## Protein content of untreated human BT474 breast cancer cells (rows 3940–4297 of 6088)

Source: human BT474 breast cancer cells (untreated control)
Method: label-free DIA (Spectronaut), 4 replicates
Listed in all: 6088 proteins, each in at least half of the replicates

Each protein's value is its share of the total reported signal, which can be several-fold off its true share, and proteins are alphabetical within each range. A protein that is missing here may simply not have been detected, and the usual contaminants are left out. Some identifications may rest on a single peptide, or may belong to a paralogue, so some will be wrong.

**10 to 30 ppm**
gene name	name
AATF	Protein AATF
ABL1	Tyrosine-protein kinase ABL1
ABRAXAS2	BRISC complex subunit Abraxas 2
ACBD6	Acyl-CoA-binding domain-containing protein 6
ACOX3	Peroxisomal acyl-coenzyme A oxidase 3
ACP6	Lysophosphatidic acid phosphatase type 6
ACSL3	Fatty acid CoA ligase Acsl3
ACYP1	Acylphosphatase-1
ADSS1	Adenylosuccinate synthetase isozyme 1
AKAP17A	A-kinase anchor protein 17A
AKTIP	AKT-interacting protein
ANAPC5	Anaphase-promoting complex subunit 5
ANKMY2	Ankyrin repeat and MYND domain-containing protein 2
ANKRD28	Serine/threonine-protein phosphatase 6 regulatory ankyrin repeat subunit A
ANKRD50	Ankyrin repeat domain-containing protein 50
ANKZF1	tRNA endonuclease ANKZF1
AP4S1	AP-4 complex subunit sigma-1
APOBEC3B	DNA dC->dU-editing enzyme APOBEC-3B
ARHGAP12	Rho GTPase-activating protein 12
ARHGAP21	Rho GTPase-activating protein 21
ARHGAP27	Rho GTPase-activating protein 27
ARHGAP5	Rho GTPase-activating protein 5
ARID4B	AT-rich interactive domain-containing protein 4B
ARMH3	Armadillo-like helical domain-containing protein 3
ASAP1	Arf-GAP with SH3 domain, ANK repeat and PH domain-containing protein 1
ASPM	Abnormal spindle-like microcephaly-associated protein
ATF7IP	Activating transcription factor 7-interacting protein 1
ATG101	Autophagy-related protein 101
ATG12	Ubiquitin-like protein ATG12
ATP2C1	Calcium-transporting ATPase type 2C member 1
ATP5F1EP2	ATP synthase subunit epsilon-like protein, mitochondrial
ATP5IF1	ATPase inhibitor, mitochondrial
ATRX	Transcriptional regulator ATRX
BCL10	B-cell lymphoma/leukemia 10
BCL9L	B-cell CLL/lymphoma 9-like protein
BICD2	Protein bicaudal D homolog 2
BLOC1S5	Biogenesis of lysosome-related organelles complex 1 subunit 5
BMS1	Ribosome biogenesis protein BMS1 homolog
BNIP1	Vesicle transport protein SEC20
BNIP2	BCL2/adenovirus E1B 19 kDa protein-interacting protein 2
BPGM	Bisphosphoglycerate mutase
BRD2	Bromodomain-containing protein 2
BRD7	Bromodomain-containing protein 7
C1orf122	Uncharacterized protein C1orf122
C1orf198	Uncharacterized protein C1orf198
C2orf49	Ashwin
C6orf132	Uncharacterized protein C6orf132
CANT1	Soluble calcium-activated nucleotidase 1
CASK	Peripheral plasma membrane protein CASK
CASP7	Caspase-7
CCDC117	Coiled-coil domain-containing protein 117
CCDC93	Coiled-coil domain-containing protein 93
CCNA2	Cyclin-A2
CCNDBP1	Cyclin-D1-binding protein 1
CCNT1	Cyclin-T1
CD82	CD82 antigen
CDK5RAP2	CDK5 regulatory subunit-associated protein 2
CES2	Cocaine esterase
CHAF1B	Chromatin assembly factor 1 subunit B
CIAO3	Cytosolic iron-sulfur assembly component 3
CIC	Protein capicua homolog
CLASP2	CLIP-associating protein 2
CNN2	Calponin-2
CNOT10	CCR4-NOT transcription complex subunit 10
CNOT4	CCR4-NOT transcription complex subunit 4
CNPY3	Protein canopy homolog 3
CNPY4	Protein canopy homolog 4
COL12A1	Collagen alpha-1(XII) chain
COL1A2	Collagen alpha-2(I) chain
COMMD3	COMM domain-containing protein 3
COMMD5	COMM domain-containing protein 5
CTIF	CBP80/20-dependent translation initiation factor
CUSTOS	Protein CUSTOS
CYP4F2	Cytochrome P450 4F2
D2HGDH	D-2-hydroxyglutarate dehydrogenase, mitochondrial
DCAF16	DDB1- and CUL4-associated factor 16
DCAF6	DDB1- and CUL4-associated factor 6
DCTN5	Dynactin subunit 5
DDX49	Probable ATP-dependent RNA helicase DDX49
DERL1	Derlin-1
DIP2A	Disco-interacting protein 2 homolog A
DMAP1	DNA methyltransferase 1-associated protein 1
DNAH9	Dynein axonemal heavy chain 9
DNTTIP1	Deoxynucleotidyltransferase terminal-interacting protein 1
DOCK6	Dedicator of cytokinesis protein 6
DST	Dystonin
DTD2	D-aminoacyl-tRNA deacylase 2
DUSP14	Dual specificity protein phosphatase 14
DYNC2I2	Cytoplasmic dynein 2 intermediate chain 2
EAPP	E2F-associated phosphoprotein
EBNA1BP2	Probable rRNA-processing protein EBP2
EED	Polycomb protein EED
EEF1AKMT4	EEF1A lysine methyltransferase 4
EIF1AD	Probable RNA-binding protein EIF1AD
EIF2AK4	eIF-2-alpha kinase GCN2
ELMO3	Engulfment and cell motility protein 3
EP400	E1A-binding protein p400
EPHB4	Ephrin type-B receptor 4
ERCC6	DNA excision repair protein ERCC-6
ERI1	3'-5' exoribonuclease 1
ESD	S-formylglutathione hydrolase
F9	Coagulation factor IX
FADS2	Acyl-CoA 6-desaturase
FAM107B	Protein FAM107B
FAM114A1	Protein NOXP20
FAM89B	Leucine repeat adapter protein 25
FANCD2	Fanconi anemia group D2 protein
FARP1	FERM, ARHGEF and pleckstrin domain-containing protein 1
FARS2	Phenylalanine--tRNA ligase, mitochondrial
FASTKD5	FAST kinase domain-containing protein 5, mitochondrial
FAT4	Protocadherin Fat 4
FBRSL1	Fibrosin-1-like protein
FBXL20	F-box/LRR-repeat protein 20
FBXO21	F-box only protein 21
FBXO4	F-box only protein 4
FDFT1	Squalene synthase
FDX2	Ferredoxin-2, mitochondrial
FIBP	Acidic fibroblast growth factor intracellular-binding protein
FKBP5	Peptidyl-prolyl cis-trans isomerase FKBP5
FOCAD	Focadhesin
FOXRED1	FAD-dependent oxidoreductase domain-containing protein 1
FTL	Ferritin light chain
GABARAP	Gamma-aminobutyric acid receptor-associated protein
GALNT7	N-acetylgalactosaminyltransferase 7
GBP2	Guanylate-binding protein 2
GFER	FAD-linked sulfhydryl oxidase ALR
GFOD2	Glucose-fructose oxidoreductase domain-containing protein 2
GLE1	mRNA export factor GLE1
GPX5	Epididymal secretory glutathione peroxidase
GSE1	Genetic suppressor element 1
GTF2H4	General transcription factor IIH subunit 4
GTF3C6	General transcription factor 3C polypeptide 6
GTPBP3	5-taurinomethyluridine-[tRNA] synthase subunit GTPB3, mitochondrial
H3-3A	Histone H3.3
HEATR5A	HEAT repeat-containing protein 5A
HMGN5	High mobility group nucleosome-binding domain-containing protein 5
IL17RC	Interleukin-17 receptor C
ITGAV	Integrin alpha-V
ITGB1	Integrin beta-1
IVNS1ABP	Influenza virus NS1A-binding protein
KALRN	Kalirin
KIF1C	Kinesin-like protein KIF1C
KIF2C	Kinesin-like protein KIF2C
KIFAP3	Kinesin-associated protein 3
KLHL11	Kelch-like protein 11
KRAS	GTPase KRas
LAMTOR1	Ragulator complex protein LAMTOR1
LCMT2	tRNA wybutosine-synthesizing protein 4
LGALS3BP	Galectin-3-binding protein
LGALSL	Galectin-related protein
LGMN	Legumain
LIPA	Lysosomal acid lipase/cholesteryl ester hydrolase
LMO4	LIM domain transcription factor LMO4
LRRC41	Leucine-rich repeat-containing protein 41
LRRC57	Leucine-rich repeat-containing protein 57
LUZP1	Leucine zipper protein 1
MACO1	Macoilin
MAN2B2	Epididymis-specific alpha-mannosidase
MAP4K2	Mitogen-activated protein kinase kinase kinase kinase 2
MEAF6	Chromatin modification-related protein MEAF6
MED18	Mediator of RNA polymerase II transcription subunit 18
MED19	Mediator of RNA polymerase II transcription subunit 19
MED22	Mediator of RNA polymerase II transcription subunit 22
METTL5	rRNA N(6)-adenosine-methyltransferase METTL5
MGME1	Mitochondrial genome maintenance exonuclease 1
MIA3	Transport and Golgi organization protein 1 homolog
MID1IP1	Mid1-interacting protein 1
MIEF1	Mitochondrial ribosome and complex I assembly factor AltMIEF1
MRFAP1	MORF4 family-associated protein 1
MRPL35	Large ribosomal subunit protein bL35m
MRPS18C	Small ribosomal subunit protein bS18m
MRPS31	Small ribosomal subunit protein mS31
MSI1	RNA-binding protein Musashi homolog 1
MTMR1	Phosphatidylinositol-3-phosphate phosphatase MTMR1
MTMR14	Phosphatidylinositol-3,5-bisphosphate 3-phosphatase MTMR14
MYO16	Unconventional myosin-XVI
MYO5C	Unconventional myosin-Vc
MYO9B	Unconventional myosin-IXb
NAA16	N-alpha-acetyltransferase 16, NatA auxiliary subunit
NCALD	Neurocalcin-delta
NCAPD3	Condensin-2 complex subunit D3
NCOR2	Nuclear receptor corepressor 2
NDE1	Nuclear distribution protein nudE homolog 1
NDOR1	NADPH-dependent diflavin oxidoreductase 1
NDUFA5	NADH dehydrogenase [ubiquinone] 1 alpha subcomplex subunit 5
NDUFAF3	NADH dehydrogenase [ubiquinone] 1 alpha subcomplex assembly factor 3
NDUFS3	NADH dehydrogenase [ubiquinone] iron-sulfur protein 3, mitochondrial
NEDD1	Protein NEDD1
NHSL3	NHS-like protein 3
NKIRAS2	NF-kappa-B inhibitor-interacting Ras-like protein 2
NKRF	NF-kappa-B-repressing factor
NME7	Nucleoside diphosphate kinase homolog 7
NMNAT1	Nicotinamide/nicotinic acid mononucleotide adenylyltransferase 1
NOA1	Nitric oxide-associated protein 1
NOL10	Nucleolar protein 10
NOL6	Nucleolar protein 6
NOL9	Polynucleotide 5'-hydroxyl-kinase NOL9
NRBF2	Nuclear receptor-binding factor 2
NT5C3B	7-methylguanosine phosphate-specific 5'-nucleotidase
OBSL1	Obscurin-like protein 1
OR2B3	Putative olfactory receptor 2B3
ORC3	Origin recognition complex subunit 3
ORC4	Origin recognition complex subunit 4
PALM	Paralemmin-1
PARD3	Partitioning defective 3 homolog
PARP4	Protein mono-ADP-ribosyltransferase PARP4
PAXIP1	PAX-interacting protein 1
PCDH11X/PCDH11Y	Protocadherin-11 X-linked
PCMTD1	Protein-L-isoaspartate O-methyltransferase domain-containing protein 1
PDP1	[Pyruvate dehydrogenase [acetyl-transferring]]-phosphatase 1, mitochondrial
PDSS2	All trans-polyprenyl-diphosphate synthase PDSS2
PHC3	Polyhomeotic-like protein 3
PHF3	PHD finger protein 3
PIAS2	E3 SUMO-protein ligase PIAS2
PIK3C3	Phosphatidylinositol 3-kinase catalytic subunit type 3
PKP2	Plakophilin-2
PLOD3	Multifunctional procollagen lysine hydroxylase and glycosyltransferase LH3
PNISR	Arginine/serine-rich protein PNISR
POGLUT3	Protein O-glucosyltransferase 3
POLI	DNA polymerase iota
POLR1B	DNA-directed RNA polymerase I subunit RPA2
POLR3C	DNA-directed RNA polymerase III subunit RPC3
POMP	Proteasome maturation protein
POP4	Ribonuclease P protein subunit p29
PPFIBP1	Liprin-beta-1
PPIL4	Peptidyl-prolyl cis-trans isomerase-like 4
PPP1R11	E3 ubiquitin-protein ligase PPP1R11
PPP1R37	Protein phosphatase 1 regulatory subunit 37
PRKAB1	5'-AMP-activated protein kinase subunit beta-1
PRKD3	Serine/threonine-protein kinase D3
PRMT6	Protein arginine N-methyltransferase 6
PSMG4	Proteasome assembly chaperone 4
PTK6	Protein-tyrosine kinase 6
PTPN12	Tyrosine-protein phosphatase non-receptor type 12
PTPN9	Tyrosine-protein phosphatase non-receptor type 9
PTS	6-pyruvoyl tetrahydrobiopterin synthase
RAB6C	Ras-related protein Rab-6C
RAI14	Ankycorbin
RALA	Ras-related protein Ral-A
RBBP6	E3 ubiquitin-protein ligase RBBP6
RMDN3	Regulator of microtubule dynamics protein 3
RMND5A	E3 ubiquitin-protein transferase RMND5A
RNF181	E3 ubiquitin-protein ligase RNF181
RPF2	Ribosome production factor 2 homolog
RPS6KB2	Ribosomal protein S6 kinase beta-2
RPUSD2	Pseudouridylate synthase RPUSD2
RREB1	Ras-responsive element-binding protein 1
RTN1	Reticulon-1
RWDD2B	RWD domain-containing protein 2B
SAMD1	Sterile alpha motif domain-containing protein 1
SAP30	Histone deacetylase complex subunit SAP30
SAPCD2	Suppressor APC domain-containing protein 2
SCAF11	Protein SCAF11
SCPEP1	Retinoid-inducible serine carboxypeptidase
SCYL3	Protein-associating with the carboxyl-terminal domain of ezrin
SDF2	Stromal cell-derived factor 2
SDF2L1	Stromal cell-derived factor 2-like protein 1
SDR39U1	Epimerase family protein SDR39U1
SELENOF	Selenoprotein F
SELENOO	Protein adenylyltransferase SelO, mitochondrial
SENP8	Sentrin-specific protease 8
SEPTIN6	Septin-6
SETD1A	Histone-lysine N-methyltransferase SETD1A
SFSWAP	Splicing factor, suppressor of white-apricot homolog
SGF29	SAGA-associated factor 29
SGSH	N-sulphoglucosamine sulphohydrolase
SH2D4A	SH2 domain-containing protein 4A
SH3BP1	SH3 domain-binding protein 1
SHARPIN	Sharpin
SHOC2	Leucine-rich repeat protein SHOC-2
SIRT2	NAD-dependent protein deacetylase sirtuin-2
SIRT3	NAD-dependent protein deacetylase sirtuin-3, mitochondrial
SLAIN2	SLAIN motif-containing protein 2
SLC2A1	Solute carrier family 2, facilitated glucose transporter member 1
SLC7A5	Large neutral amino acids transporter small subunit 1
SMAD1	Mothers against decapentaplegic homolog 1
SMG1	Serine/threonine-protein kinase SMG1
SNRNP27	U4/U6.U5 small nuclear ribonucleoprotein 27 kDa protein
SOX15	Transcription factor SOX-15
SPAST	Spastin
SPC24	Kinetochore protein Spc24
SPG21	Maspardin
SPIN1	Spindlin-1
SPINDOC	Spindlin interactor and repressor of chromatin-binding protein
SPOUT1	28S rRNA (uridine-N(3))-methyltransferase
STAU2	Double-stranded RNA-binding protein Staufen homolog 2
STX10	Syntaxin-10
SUZ12	Polycomb protein SUZ12
SYTL2	Synaptotagmin-like protein 2
TAF2	Transcription initiation factor TFIID subunit 2
TAF9/TAF9B	Transcription initiation factor TFIID subunit 9
TARBP2	RISC-loading complex subunit TARBP2
TBC1D10A	TBC1 domain family member 10A
TBC1D10B	TBC1 domain family member 10B
TBC1D23	TBC1 domain family member 23
TBC1D30	TBC1 domain family member 30
TBC1D7	TBC1 domain family member 7
TBP	TATA-box-binding protein
TDG	G/T mismatch-specific thymine DNA glycosylase
TDP2	Tyrosyl-DNA phosphodiesterase 2
TGFB3	Transforming growth factor beta-3 proprotein
THAP11	THAP domain-containing protein 11
TIMM10	Mitochondrial import inner membrane translocase subunit Tim10
TIMM9	Mitochondrial import inner membrane translocase subunit Tim9
TM7SF2	Delta(14)-sterol reductase TM7SF2
TM9SF4	Transmembrane 9 superfamily member 4
TMED4	Transmembrane emp24 domain-containing protein 4
TMEM33	Transmembrane protein 33
TNS1	Tensin-1
TNS3	Tensin-3
TOMM70	Mitochondrial import receptor subunit TOM70
TOP3B	DNA topoisomerase 3-beta-1
TOR1A	Torsin-1A
TOR1B	Torsin-1B
TPBG	Trophoblast glycoprotein
TRA2A	Transformer-2 protein homolog alpha
TSPYL1	Testis-specific Y-encoded-like protein 1
TSSC4	U5 small nuclear ribonucleoprotein TSSC4
TTI1	TELO2-interacting protein 1 homolog
TUBB4A	Tubulin beta-4A chain
TUBGCP5	Gamma-tubulin complex component 5
TXNDC15	Thioredoxin domain-containing protein 15
TXNDC16	Thioredoxin domain-containing protein 16
UBAP2	Ubiquitin-associated protein 2
UBE2B	Ubiquitin-conjugating enzyme E2 B
UBE2J1	Ubiquitin-conjugating enzyme E2 J1
UBL7	Ubiquitin-like protein 7
USP16	Ubiquitin carboxyl-terminal hydrolase 16
USP28	Ubiquitin carboxyl-terminal hydrolase 28
USP3	Ubiquitin carboxyl-terminal hydrolase 3
VAMP3	Vesicle-associated membrane protein 3
VDAC2	Non-selective voltage-gated ion channel VDAC2
VMA12	Vacuolar ATPase assembly protein VMA12
VPS72	Vacuolar protein sorting-associated protein 72 homolog
VWA5B2	von Willebrand factor A domain-containing protein 5B2
WARS2	Tryptophan--tRNA ligase, mitochondrial
WDFY3	WD repeat and FYVE domain-containing protein 3
WDR48	WD repeat-containing protein 48
WDR55	WD repeat-containing protein 55
WDR6	tRNA (34-2'-O)-methyltransferase regulator WDR6
WDR7	WD repeat-containing protein 7
WDR75	WD repeat-containing protein 75
WDR89	WD repeat-containing protein 89
WDR91	WD repeat-containing protein 91
YPEL5	Protein yippee-like 5
YRDC	Threonylcarbamoyl-AMP synthase
ZBTB21	Zinc finger and BTB domain-containing protein 21
ZMYM3	Zinc finger MYM-type protein 3
ZNF24	Zinc finger protein 24
ZNF326	DBIRD complex subunit ZNF326
ZNF451	E3 SUMO-protein ligase ZNF451
ZNF593	Zinc finger protein 593
ZNF646	Zinc finger protein 646
ZNF652	Zinc finger protein 652
ZNF669	Zinc finger protein 669
ZNF830	Zinc finger protein 830
ZNFX1	NFX1-type zinc finger-containing protein 1
ZSWIM8	Zinc finger SWIM domain-containing protein 8